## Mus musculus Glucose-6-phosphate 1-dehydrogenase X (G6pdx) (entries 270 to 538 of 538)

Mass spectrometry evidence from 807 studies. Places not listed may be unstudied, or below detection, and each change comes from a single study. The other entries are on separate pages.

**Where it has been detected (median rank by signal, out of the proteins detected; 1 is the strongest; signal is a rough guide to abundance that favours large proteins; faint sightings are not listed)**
• muscle [rank 990 of 3500 (2 studies, 740 to 1200)]
• muscle stem cells [rank 1300 of 5900 (2 studies, 990 to 1600)]
• embryonic stem cells [rank 1200 of 5000 (25 studies, middle half 900 to 1600)]
• brainstem [rank 1200 of 5000 (2 studies, 830 to 1600)]
• cortical thymic epithelial cells [rank 940 of 2900 (1 study)]
• back skin dermis [rank 750 of 1900 (1 study)]
• RIL-175 cells [rank 760 of 1900 (1 study)]
• hippocampal neurons [rank 1600 of 8000 (1 study)]
• colon secretory progenitor cells [rank 610 of 1100 (1 study)]
• kidney [rank 1300 of 5100 (26 studies, middle half 1000 to 1600)]
• liver-recruited macrophages [rank 1200 of 4600 (1 study)]
• pre-B cells [rank 1000 of 3000 (2 studies)]
• ileum (Mus musculus with Schistosoma mansoni) [rank 600 of 1100 (1 study)]
• primary neurons [rank 1800 of 9200 (1 study)]
• cortex [rank 1200 of 4200 (3 studies, 1100 to 1300)]
• right atrium [rank 1400 of 5500 (2 studies)]
• C2C12 myotubes [rank 1400 of 5400 (2 studies, 590 to 2200)]
• glomerular endothelial cells [rank 1200 of 4000 (1 study)]
• hippocampus [rank 1300 of 4300 (40 studies, middle half 880 to 1500)]
• tendon [rank 1100 of 3000 (2 studies, 830 to 1300)]
• blood plasma [rank 760 of 1400 (3 studies, 660 to 970)]
• cultured hippocampal neurons [rank 1300 of 4400 (1 study)]
• cone photoreceptors [rank 700 of 1100 (1 study)]
• dentate gyrus [rank 1300 of 3800 (2 studies, 880 to 1700)]
• MutuDC cells [rank 1700 of 6400 (1 study)]
• ventral mesencephalon [rank 820 of 1500 (1 study)]
• rod photoreceptors [rank 710 of 1100 (1 study)]
• 3T3-L1 adipocytes [rank 1200 of 3000 (1 study)]
• spermatocytes [rank 1900 of 7000 (1 study)]
• urine [rank 800 of 1300 (2 studies, 350 to 1300)]
• nucleus accumbens [rank 890 of 1600 (4 studies, 690 to 1100)]
• tail tendon [rank 1100 of 2300 (1 study)]
• heart left ventricle [rank 1600 of 5000 (3 studies, 1200 to 2300)]
• superior mesenteric artery [rank 1100 of 2400 (1 study)]
• cortical GFP-negative cells [rank 1400 of 3900 (2 studies, 1300 to 1600)]
• CGR8 cells [rank 1800 of 6000 (1 study)]
• hematopoietic stem cells [rank 910 of 1500 (3 studies, 750 to 1400)]
• kidney tubules [rank 1800 of 6100 (2 studies, 1800 to 1900)]
• medial forebrain bundle [rank 920 of 1500 (1 study)]
• circle of Willis [rank 1500 of 4000 (1 study)]
• left atrium [rank 1800 of 5300 (2 studies, 1700 to 1800)]
• medial prefrontal cortex [rank 1200 of 2400 (1 study)]
• brain endothelial cells [rank 1600 of 4300 (5 studies, 1400 to 1900)]
• glomerulus [rank 1600 of 4100 (4 studies, 1100 to 1800)]
• cortical projection neurons [rank 940 of 1400 (1 study)]
• lung adenocarcinoma cells [rank 1900 of 5500 (1 study)]
• renal proximal tubule cells [rank 1100 of 2000 (1 study)]
• rectus femoris muscle [rank 1300 of 2700 (1 study)]
• inhibitory forebrain neurons [rank 1600 of 3800 (1 study)]
• heart [rank 1800 of 4700 (19 studies, middle half 1600 to 2800)]
• forebrain excitatory neurons [rank 1800 of 4700 (1 study)]
• liver endothelial cells [rank 1700 of 4100 (1 study)]
• cecal submucosal edema [rank 1200 of 2100 (1 study)]
• caudate putamen [rank 1000 of 1500 (1 study)]
• liver [rank 1900 of 5300 (64 studies, middle half 1500 to 2400)]
• KPK cells [rank 1600 of 3700 (1 study)]
• intestinal crypts [rank 1600 of 3800 (2 studies, 1600 to 1700)]
• frontal cortex [rank 1800 of 4200 (1 study)]
• cerebrospinal fluid [rank 1300 of 2200 (3 studies, 960 to 1400)]
• fetal liver HSPCs [rank 1800 of 3800 (1 study)]
• skeletal muscle [rank 1900 of 3700 (10 studies, middle half 1400 to 2300)]
• motor cortex [rank 1400 of 2100 (1 study)]
• cardiac outflow tract [rank 2600 of 6200 (1 study)]
• soleus muscle [rank 2300 of 4500 (6 studies, 1500 to 3200)]
• hepatocytes [rank 3000 of 7100 (2 studies, 1700 to 4200)]
• KP-1 cells [rank 2200 of 3600 (1 study)]
• round spermatids [rank 2900 of 6100 (2 studies, 2600 to 3100)]
• gastrocnemius muscle [rank 2400 of 4100 (3 studies, 720 to 3300)]
• cardiomyocytes [rank 2800 of 5500 (1 study)]
• right ventricle [rank 2700 of 4900 (3 studies, 2100 to 3000)]
• hippocampal CA pyramidal cell layer [rank 2400 of 3800 (1 study)]
• left ventricle [rank 2800 of 4900 (4 studies, 2100 to 3600)]
• muscle-tendon junction [rank 2400 of 3400 (1 study)]
• quadriceps muscle [rank 2800 of 4700 (2 studies, 2100 to 3500)]
• dentate gyrus granule cell layer [rank 2600 of 3700 (1 study)]
• mammary xenograft tumor (Homo sapiens with Mus musculus) [rank 4200 of 8100 (1 study)]
• hippocampal graft (Homo sapiens with Mus musculus) [rank 5000 of 7600 (1 study)]

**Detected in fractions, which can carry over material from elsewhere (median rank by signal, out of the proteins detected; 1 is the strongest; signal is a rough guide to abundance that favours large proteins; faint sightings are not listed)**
• bone marrow neutrophils, neutrophil extracellular traps [rank 44 of 4600 (1 study)]
• bone marrow neutrophils, neutrophil extracellular traps (Mus musculus with SFTS virus) [rank 54 of 4200 (1 study)]
• bone marrow, cytoplasm [rank 75 of 7300 (1 study)]
• C2C12 cells, cytoplasm [rank 170 of 6900 (1 study)]
• MH-S cells, extracellular vesicles [rank 140 of 4300 (1 study)]
• small intestine, extracellular vesicles [rank 78 of 900 (1 study)]
• bone marrow c-Kit+ cells, culture medium [rank 87 of 1000 (1 study)]
• bone marrow-derived macrophages, culture medium [rank 110 of 1200 (1 study)]
• gonadal white adipocytes, culture medium [rank 350 of 6900 (1 study)]
• primary myoblasts, cytoplasm [rank 280 of 3800 (1 study)]
• embryonic fibroblasts, cytoplasm [rank 210 of 2000 (1 study)]
• retina photoreceptor segments, photoreceptor segments [rank 280 of 3000 (1 study)]
• small intestinal epithelial cells, cytosol [rank 360 of 4900 (1 study)]
• bone marrow-derived macrophages, extracellular vesicles [rank 150 of 830 (1 study)]
• RAW264.7 cells, culture medium [rank 150 of 680 (1 study)]
• retina outer nuclear layer, outer nuclear layer [rank 340 of 3200 (1 study)]
• astrocytes, culture medium [rank 350 of 3400 (1 study)]
• bone marrow, membranes [rank 560 of 8500 (1 study)]
• cancer-associated fibroblasts, culture medium [rank 370 of 3400 (1 study)]
• mesothelial cells, cytosol [rank 440 of 4200 (1 study)]
• RAW264.7 osteoclast-like cells, extracellular vesicles [rank 170 of 610 (1 study)]
• Renca cells, extracellular vesicles [rank 200 of 840 (1 study)]
• brown adipose tissue, mitochondria [rank 450 of 4300 (1 study)]
• dermal microvascular endothelial cells, extracellular vesicles [rank 410 of 3300 (1 study)]
• MIN6 cells, culture medium [rank 240 of 1100 (1 study)]
• brain endothelial cells, culture medium [rank 360 of 2000 (1 study)]
• liver, extracellular matrix [rank 430 of 2800 (1 study)]
• hepatic stellate cells, cytosol [rank 460 of 3100 (1 study)]
• stem cells, chromatin [rank 570 of 4300 (1 study)]
• MC3T3-E1 cells, matrix vesicles [rank 360 of 1600 (1 study)]
• pancreatic cancer cells, culture medium [rank 500 of 2800 (1 study)]
• 4T1 cells, extracellular vesicles [rank 320 of 1100 (1 study)]
• cerebral cortex, synaptoneurosomes [rank 920 of 8600 (1 study)]
• embryonic stem cells, nucleus [rank 690 of 4200 (1 study)]
• spinal cord, insoluble fraction [rank 660 of 3800 (1 study)]
• urinary bladder, integral membranes [rank 480 of 1800 (1 study)]
• E0771 LM2 cells, plasma membrane [rank 680 of 3300 (1 study)]
• T-cell blasts, T-cell immunological synaptosomes [rank 680 of 3300 (1 study)]
• adipocytes, extracellular vesicles [rank 510 of 1800 (1 study)]
• embryonic fibroblasts, membranes [rank 750 of 3700 (1 study)]
• spleen, integral membranes [rank 600 of 2200 (1 study)]
• lung, nuclear extract [rank 1100 of 7400 (1 study)]
• lung, soluble fraction [rank 560 of 1900 (1 study)]
• liver, post-nuclear supernatant [rank 790 of 3800 (1 study)]
• brain microvessels, microvascular fragments [rank 1300 of 9100 (1 study)]
• iKras PDAC cells, OOPS organic phase [rank 720 of 2600 (1 study)]
• brain, synaptic vesicles [rank 780 of 3100 (1 study)]
• lung, extracellular vesicles [rank 840 of 3600 (1 study)]
• T-cell blasts, exosomes [rank 790 of 3100 (1 study)]
• intestinal organoids, mitochondria [rank 740 of 2700 (1 study)]
• cortical neuron neurites, neurites [rank 990 of 4500 (1 study)]
• embryonic stem cells, cytosol [rank 890 of 3300 (1 study)]
• cortical neuron soma, soma [rank 1300 of 5800 (1 study)]
• hippocampus, cytosol [rank 1500 of 7800 (1 study)]
• striatum, synaptosomes [rank 1500 of 7800 (1 study)]
• cerebral cortex, cytosol [rank 1600 of 8200 (1 study)]
• heart left ventricle, soluble fraction [rank 1100 of 3800 (1 study)]
• small intestinal epithelial cells, membranes [rank 1400 of 6400 (1 study)]
• C2C12 cells, nucleus [rank 1400 of 5800 (1 study)]
• mesothelial cells, membranes [rank 1600 of 6000 (1 study)]
• brain endothelial cells, extracellular vesicles [rank 1500 of 4900 (1 study)]
• cerebral cortex, synaptosomes [rank 2000 of 8100 (1 study)]

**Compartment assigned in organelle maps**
• cytosol [RAW264.7 cells]
• cytoplasm [liver]

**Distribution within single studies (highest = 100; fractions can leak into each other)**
• metaphase II oocytes 100, 4-cell embryo 94, 8-cell embryo 93, 2-cell embryo 93, down to blastocyst 31
• right atrium 100, left atrium 71, right ventricle 48, left ventricle 43
• spleen 100, cerebellum 79, lung 72, telencephalon 64, down to skeletal muscle 37
• brain 100, kidney 69, liver 39
• lung 100, spleen 61, thymus 27, kidney 3
• 4-cell embryo 100, late 2-cell embryo 98, morula 91, 8-cell embryo 88, down to blastocyst 24
• tendon 100, muscle-tendon junction 13, skeletal muscle 11
• cultured microglia 100, BV-2 cells 68, microglia 27
• brain 100, kidney 88, liver 39
• gonadal adipose tissue 100, subcutaneous white adipose tissue 65, bone marrow 58, spleen 35, down to liver 4
• paw skin 100, sciatic nerve 64, dorsal spinal cord 44, dorsal root ganglion 28
• fractions of neural stem cells: cytosol 100, whole 47, nucleus 8
• fractions of 4T1 cells: large extracellular vesicles 100, 2800 g pellet 98, small extracellular vesicles 78, blebbisomes 42, down to motile vesicles 35

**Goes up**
• trametinib plus nintedanib (3 days) vs untreated — secreted proteins in concentrated culture supernatant of mouse 9091 pancreatic cancer cells — 1.9x (n=3)
• trametinib plus nintedanib (7 days) vs untreated — secreted proteins in concentrated culture supernatant of mouse 9091 pancreatic cancer cells — 1.7x (n=3)
• obese vs lean mice, ultracentrifugation-isolated AdEVs — adipocyte-derived extracellular vesicles from epididymal white adipose tissue of male C57BL/6J mice, isolated by ultracentrifugation — 1.8x (n=4)
• LPS (48 h) vs unchallenged, wild type mice — bronchoalveolar lavage fluid of mice — 1.7x
• LPS (48 h) vs unchallenged, mannose receptor knockout mice — bronchoalveolar lavage fluid of mice — 1.8x
• cold (6 °C) for 7 days vs thermoneutrality (30 °C) — crude mitochondrial fraction from brown adipose tissue of adult mice — quantified only in cold 7 d (n=3)
• epithelial Dhps deletion vs floxed control, both infected with Citrobacter rodentium — isolated colonic epithelial cells of mice — 1.8x (n=3)
• Atg16l1 knockout (tamoxifen) vs wild type (ethanol) — primary cortico-hippocampal neurons from Atg16l1flox:CAG-CreTmx mice cultured in vitro — 1.6x (n=3)
• Hpb infection (day 14) vs naive, in mast cell ST2 cKO mice — duodenum of adult MCPT5Cre x ST2f/f mast cell ST2 conditional knockout mice — 1.5x (n=4)
• day 3 vs day 0 of reprogramming, wild-type — mouse embryonic fibroblasts and early iPSC colonies during reprogramming with Yamanaka factors — 1.9x (n=3)
• day 3 vs day 0 of reprogramming, CYLD-deficient — mouse embryonic fibroblasts and early iPSC colonies during reprogramming with Yamanaka factors — 1.9x (n=3)
• 48 h of epiblast-like cell induction vs untreated — mouse embryonic stem cells (E14TG2a) differentiated towards epiblast-like cells — 1.7x (n=4)
• 72 h of epiblast-like cell induction vs untreated — mouse embryonic stem cells (E14TG2a) differentiated towards epiblast-like cells — 1.7x (n=4)
• epiblast-like cells (48 h differentiation) vs naive embryonic stem cells, both wild type — epiblast-like cells differentiated for 48 h from mouse J1 embryonic stem cells vs naive mouse J1 embryonic stem cells cultured in 2i/LIF — 2x (n=3)
• RDEB vs wild type, 10 weeks old — forepaws of mice — 2x (n=3)
• 48 h vs 0 h — mouse embryonic stem cell-derived gastruloids — 2.3x (n=3)
• 72 h vs 0 h — mouse embryonic stem cell-derived gastruloids — 1.9x (n=3)
• 96 h vs 0 h — mouse embryonic stem cell-derived gastruloids — 1.6x (n=3)
• heterozygous Chchd10 mutant knock-in vs wild type — heart tissue of mice — 1.7x (n=4)
• Lrrc58 siRNA B vs scramble siRNA — primary hepatocytes isolated from mouse liver, cultured — 1.3x (n=5)
• day 4 neutrophils vs day 0 progenitors, control cells — neutrophils differentiated from mouse Hoxb8 cells for 4 days vs mouse Hoxb8 cell-derived progenitors, before differentiation — 19x (n=3)
• Schistosoma mansoni infection (7 weeks) vs uninfected — paraffin-embedded ileum of female C57BL/6 mice — 4.8x (n=3)
• 7 weeks vs 5 weeks after Schistosoma mansoni infection — paraffin-embedded ileum of female C57BL/6 mice — 4x (n=3)
• transfected Kdo2-lipid A (1 ng/mL, 24 h) vs untreated — immortalized bone-marrow-derived macrophages from mice — 1.5x (n=3)
• Pam3CSK4 priming then transfected Kdo2-lipid A vs untreated — immortalized bone-marrow-derived macrophages from mice — 1.6x (n=3)
• Keap1 knockdown vs wild type — mitochondria-enriched fractions from early-passage intestinal organoids of C57BL/6 mice — 2.7x (n=3)
• Mycobacterium tuberculosis infection (MOI 5, 24 h) vs uninfected — J774.2 mouse macrophage cells — 1.6x (n=3)
• Coxiella burnetii infection vs uninfected — extracellular vesicles from J774 mouse macrophage cultures — 1.5x
• unilateral ureteral obstruction vs sham operation — kidney of adult mice — 3.3x (n=5)
• Slc6a6 (TauT) knockout vs wild type — Lin-negative leukemia stem cells sorted from spleens of leukemic mice — 1.5x (n=5)
• DEN-induced tumor vs saline-treated liver — mitochondria isolated from liver of adult C3H/HeJ mice — 3.7x (n=8)
• DEN-induced tumor vs nontumor tissue of DEN-treated mice — mitochondria isolated from liver of adult C3H/HeJ mice — 5.4x (n=9)
• hepatocyte-specific HyD-LIR-Venus expression (Alb-Cre) vs HyD-LIR flox/flox control without Cre — livers of 5-week-old HyD-LIR flox/flox mice — 6.7x
• Apc/Smad4 intestinal cancer cachexia vs wild-type littermates, females — liver of C57BL/6N-background mice — 1.4x (n=2)
• Apc/Smad4 intestinal cancer cachexia vs wild-type littermates, males — liver of C57BL/6N-background mice — 1.3x (n=2)
• CDAHFD vs regular chow — liver of mice — 1.7x (n=6)
• CCl4 vs olive oil control — liver of male C57BL/6 mice — 1.6x (n=3)
• MYC-driven hepatocellular carcinoma (MYC on) vs normal liver (MYC off) — liver of LAP-tTA/tetO-MYC mice — 4.2x (n=9)
• hepatocyte Tsc1 knockout vs wild type — livers of adult female mice after 24 h fasting — 1.5x (n=4)
• hepatocyte Tsc1 knockout with RagA GTP vs wild type — livers of adult female mice after 24 h fasting — 1.7x (n=4)
• advanced NASH (fibrotic) vs normal — liver of mice — 1.7x (n=8)
• hepatocyte-specific Atg7 knockout vs control — cytoplasmic fraction of livers from 3-month-old C57BL/6 mice — 9.8x
• hepatocyte Atg7 knockout with p62 S351A vs control — cytoplasmic fraction of livers from 3-month-old C57BL/6 mice — 4.8x
• C26 tumour-bearing cachexia vs PBS control, both vehicle-treated — liver of adult male CD2F1 mice — 1.6x (n=4)
• fast food-mimicking diet vs low-fat diet, both at 22 °C for 24 weeks — liver of adult male mice — 1.9x (n=6)
• LPS vs saline control — lung of adult male C57BL/6 mice — 1.9x (n=3)
• LPS plus insulin vs saline control — lung of adult male C57BL/6 mice — 1.9x (n=3)
• IgE and IL-33 vs untreated — cultured primary mouse mast cells — 1.7x (n=4)
• IgE, IL-4 and IL-33 vs untreated — cultured primary mouse mast cells — 1.6x (n=4)
• monocytic MDSC vs TAM — purified monocytic myeloid-derived suppressor cells differentiated ex vivo from bone marrow of C57BL/6 mice vs ex vivo differentiated bone marrow-derived myeloid cells of C57BL/6 mice cultured in B16F0-MCSF conditioned medium — 2.9x (n=3)
• postnatal day 5 vs day 2 — oocytes isolated from mouse ovaries — 8.8x (n=6)
• postnatal day 10 vs day 5 — oocytes isolated from mouse ovaries — 1.5x (n=6)
• postnatal day 15 vs day 10 — oocytes isolated from mouse ovaries — 2x (n=6)
• beta-cell Atg7 knockout vs littermate control — islets of Langerhans from young adult mice — 1.3x (n=3)
• overfeeding-induced obesity vs ad libitum obesity — conditioned medium from ex vivo cultured perigonadal adipose tissue of adult male C57BL/6J mice — 1.8x (n=5)
• Mfn2 knockout vs control, at 8 weeks — YFP-high sorted Purkinje neurons of mice — 1.8x (n=3)
• repeated LPS stimulation (LPS-tolerant) vs single LPS stimulation — serum-free culture medium (secretome) of mouse RAW264.7 macrophages — 1.5x (n=4)
• IFN-γ activation vs resting — phagosomes isolated from RAW264.7 mouse macrophages — 2.7x (n=3)
• Pkp2 conditional knockout vs control — right ventricle of mice — 1.6x (n=5)
• high-fat diet, L-NAME and chronic hypoxia vs standard chow diet — right ventricle of adult mice — 1.8x (n=4)
• round spermatids vs late diplotene spermatocytes — sorted male germ cells from mouse testis — 1.7x (n=3)
• imiquimod with vehicle gel vs vehicle gel only — back skin of adult mice — 1.5x (n=6)
• cold (5 °C) vs thermoneutral (30 °C), 3 weeks — subcutaneous white adipose tissue of male C57BL/6J mice — 2.3x (n=5)
• human aromatase overexpression (AROM+) vs wild type — testis of 11-month-old male mice — 2.3x (n=3)
• Mov10l1 conditional knockout vs littermate control — testes of adult mice — 1.6x (n=5)

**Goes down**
• blastocyst vs full-grown oocyte — blastocysts from C57BL/6J female x PWK/PhJ male mice, cultured in vitro from 8-cell embryos vs full-grown oocytes of C57BL/6J female mice — 12x (n=2)
• mTOR inhibitor (5 days) vs normal E4.5 — single pre-implantation mouse embryos — 1.8x (n=4)
• high-fat diet vs normal chow diet — interscapular brown adipose tissue of mice — 1.4x (n=4)
• neonatal vs normal-hearing adult — cochleae of male BALB/c mice vs cochleae of adult male BALB/c mice — 4.7x (n=3)
• CYLD-deficient vs wild-type, day 3 of reprogramming — mouse embryonic fibroblasts and early iPSC colonies during reprogramming with Yamanaka factors — 1.9x (n=3)
• CYLD-deficient vs wild-type, day 4 of reprogramming — mouse embryonic fibroblasts and early iPSC colonies during reprogramming with Yamanaka factors — 2.5x (n=3)
• XO vs XX wild type — female 1.8 XX mouse embryonic stem cells — 1.5x (n=6)
• Slc33a1 knockout with empty vector vs Slc33a1 cDNA add-back — Slc33a1 knockout KPK mouse lung cancer cells — 1.8x (n=3)
• high-fat diet vs chow diet, both vehicle-treated — liver tissue of adult male C57BL/6N mice on a high-fat diet vs liver tissue of adult male C57BL/6N mice on a chow diet — 1.6x (n=3)
• high-fat diet vs normal chow diet — liver of adult male C57BL/6J mice — 1.5x (n=2)
• 4 weeks vs 1 week of age — liver of C57BL/6J mice — 1.7x (n=10)
• cold (5 °C) vs thermoneutral (30 °C), 3 weeks — liver of male C57BL/6J mice — 1.7x (n=8)
• p62 T352A knock-in vs p62 wild type, both with hepatocyte Atg7 knockout — cytoplasmic fraction of livers from 3-month-old C57BL/6 mice — 6.3x
• high-fat diet vs low-fat diet — liver of mice — 2.7x (n=5)
• tirapazamine-resistant subline (kept in 5 µM tirapazamine) vs parental line — mouse MH22a hepatoma cells — 2.5x (n=3)
• 4F mini-oocytes (day 21) vs in vivo fully grown oocytes — oocyte-like cells (mini-oocytes) induced in culture from mouse embryonic stem cells vs fully grown oocytes collected from ovaries of mice — 3.1x (n=3)
• 8F mini-oocytes (day 21) vs in vivo fully grown oocytes — oocyte-like cells (mini-oocytes) induced in culture from mouse embryonic stem cells vs fully grown oocytes collected from ovaries of mice — 3.1x (n=3)
• early diplotene vs late pachytene spermatocytes — sorted male germ cells from mouse testis — 1.5x (n=3)

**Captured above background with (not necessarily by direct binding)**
• astrocyte TurboID pull-down vs tdTomato control pull-down, both LPS-injected — streptavidin pull-downs of biotinylated proteins from cortex of adult mice with astrocyte-specific AAV expression — 4.3x (n=3)
• AP-2α pull-down vs control IgG — anti-AP-2α pull-downs from embryonic mouse telencephalon (cortex) lysates vs anti-IgG pull-downs from embryonic mouse telencephalon (cortex) lysates — quantified only in AP-2α pull-down (n=5)
• anti-Neuroligin 2 IP vs anti-Gria2/3 control IP — immunoprecipitates from mouse hippocampus extract — 2.4x (n=4)
• TMEM192-3xHA anti-HA LysoIP vs untagged background, cells without human APOE — anti-HA lysosome immunoprecipitates from mouse Neuro-2a neuroblastoma cells — 6.6x (n=3)
• APEX2 labeling vs APEX2-negative control — streptavidin pull-downs from ventral midbrain of adult mice with APEX2 expressed in dopaminergic neurons — 5.7x (n=4)

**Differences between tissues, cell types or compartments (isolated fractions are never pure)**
• MoVes vs small EVs — extracellular vesicles from mouse 4T1 breast cancer cells — 2x lower (n=3)
• MoVes vs large EVs — extracellular vesicles from mouse 4T1 breast cancer cells — 3.2x lower (n=3)
• brain capillary fraction vs whole brain lysate — Mus musculus — 2.7x lower (n=4)
• isolated brain endothelial cells vs full brain tissue — Mus musculus — 1.8x lower (n=4)
• GFP-positive interneurons vs GFP-negative cells, both from sham mice — Mus musculus — 1.5x lower (n=6)
• dorsal spinal cord vs dorsal root ganglia — Mus musculus — 1.6x higher (n=6)
• kidney vs brain — Mus musculus — 1.5x lower (n=2)
• kidney vs liver, ZT4 — Mus musculus nuclear extract — 2.9x higher (n=3)
• kidney vs liver, ZT7 — Mus musculus nuclear extract — 2.8x higher (n=3)
• kidney vs liver, ZT10 — Mus musculus nuclear extract — 2.7x higher (n=3)
• abscess vs cortex, 4 days post infection — Mus musculus — 24x higher (n=3)
• left atrium vs left ventricle — heart tissue of mice — 1.6x higher (n=3)
• liver vs brain — Mus musculus — 2.6x lower (n=2)
• lung vs kidney — Mus musculus — 29x higher (n=3)
• lung vs liver, ZT7 — Mus musculus nuclear extract — 18x higher (n=3)
• lung vs liver, ZT10 — Mus musculus nuclear extract — 3.8x higher (n=3)
• nucleus vs whole cell input — mouse neural stem cells — 5.7x lower (n=4)
• nucleus vs cytosol — mouse neural stem cells — 12x lower (n=4)
• sorted mast cells vs total peritoneal exudate cells — Mus musculus — 1.8x lower (n=6)
• pDC vs cDC2 — Mus musculus — 1.8x lower (n=4)
• right atrium vs right ventricle — heart tissue of mice — 2.1x higher (n=3)
• tendon vs central muscle — soleus muscle of mice, dissected into parts — 7.8x higher (n=4)
• tendon vs muscle-tendon junction — soleus muscle of mice, dissected into parts — 7.2x higher (n=4)
• thymus vs spleen — Mus musculus — 2.6x lower (n=3)

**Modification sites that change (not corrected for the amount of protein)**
• S8 phosphorylation (Q00612): BCNU and auranofin (2 h) vs untreated, both without insulin — 3T3-L1 adipocytes differentiated in culture from fibroblasts — 1.6x higher (n=4)
• Y249 phosphotyrosine (Q00612): Fgfr2 lacking exon 18 vs full-length Fgfr2 — mouse NMuMG mammary epithelial cells stably expressing the indicated construct — 2x higher (n=3)